PA4492 – DUF2135 domain-containing protein, Pseudomonas aeruginosa

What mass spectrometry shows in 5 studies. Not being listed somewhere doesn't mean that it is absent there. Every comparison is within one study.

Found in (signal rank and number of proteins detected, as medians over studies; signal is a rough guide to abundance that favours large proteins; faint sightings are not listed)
• cultured cells | rank 1900 of 3600 (4 studies, 32 to 2800)
• cultured cells (Pseudomonas aeruginosa with Pseudomonas phage phiKZ) | rank 2300 of 3300 (1 study)

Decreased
• hydrogen peroxide (2 h) vs untreated 2 h control [Pseudomonas aeruginosa clinical isolate LESB58 grown in cation-adjusted Mueller-Hinton broth]: 2.8-fold (n=4)
• oxaborole-resistant mutant 5 vs wild type [Pseudomonas aeruginosa cultured in LB medium to early stationary phase]: 2.9-fold (n=4)
• oxaborole-resistant mutant 7 vs wild type [Pseudomonas aeruginosa cultured in LB medium to early stationary phase]: 2.6-fold (n=4)
• oxaborole-resistant mutant 10 vs wild type [Pseudomonas aeruginosa cultured in LB medium to early stationary phase]: 2.7-fold (n=4)
• oxaborole-resistant mutant 11 vs wild type [Pseudomonas aeruginosa cultured in LB medium to early stationary phase]: 13-fold (n=4)